## Vcan Uncharacterized protein, Cavia porcellus

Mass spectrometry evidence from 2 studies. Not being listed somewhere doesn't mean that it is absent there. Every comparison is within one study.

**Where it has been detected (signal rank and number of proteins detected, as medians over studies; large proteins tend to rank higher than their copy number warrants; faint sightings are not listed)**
* sclera	no. 1100 of 6100 (1 study)
* choroid	no. 4200 of 6700 (1 study)

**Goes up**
* aortic constriction plus isoproterenol heart failure vs sham control — left ventricle free wall of guinea pig hearts — 2.2x (n=4)